Stag1 (Cohesin subunit SA) in Rattus norvegicus

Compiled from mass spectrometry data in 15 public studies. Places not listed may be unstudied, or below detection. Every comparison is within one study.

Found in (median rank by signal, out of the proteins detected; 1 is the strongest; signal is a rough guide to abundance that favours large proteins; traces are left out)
* R28 cells	no. 1600 of 4200 (1 study)
* heart	no. 2300 of 6700 (1 study)
* primitive heart tube	no. 2400 of 7100 (1 study)
* heart primordium	no. 2400 of 7200 (1 study)
* thymus	no. 2300 of 3800 (1 study)
* atrial cardiomyocytes	no. 2600 of 4400 (1 study)
* Sertoli cells	no. 2700 of 4400 (1 study)
* liver	no. 3100 of 5200 (2 studies, 2100 to 4000)
* glomerulus	no. 3400 of 6200 (1 study)
* neurointermediate lobe of pituitary	no. 3900 of 7800 (1 study)
* kidney	no. 4000 of 7600 (2 studies, 3200 to 4900)
* INS-1E cells	no. 5600 of 10000 (1 study)

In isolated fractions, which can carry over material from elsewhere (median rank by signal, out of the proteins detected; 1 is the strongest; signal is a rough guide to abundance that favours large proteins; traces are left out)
* INS-1E cells, nucleus	no. 1600 of 9300 (1 study)

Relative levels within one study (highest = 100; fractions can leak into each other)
* fractions of INS-1E cells: nucleus 100, membranes 11, whole 10, cytoplasm 2

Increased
* Torin1 vs untreated, Tex264 knockout — rat RCS chondrosarcoma cells — 1.5x (n=4)

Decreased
* 3 days of differentiation vs undifferentiated myoblasts — membrane-enriched fraction of rat L6 myoblast cell line differentiated into myotubes — 1.6x (n=3)
* 7-day myotubes vs undifferentiated myoblasts — membrane-enriched fraction of rat L6 myoblast cell line differentiated into myotubes — 1.4x (n=3)

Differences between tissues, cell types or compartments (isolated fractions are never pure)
* cytoplasm vs total lysate — Rattus norvegicus INS-1E cells — 8.1x lower (n=3)
* nucleus vs total lysate — Rattus norvegicus INS-1E cells — 9.3x higher (n=3)

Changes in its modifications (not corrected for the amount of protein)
* S926 phosphorylation (D4A3Q2): heat stress vs untreated — differentiated rat L6 myotubes — 3.2x higher (n=4)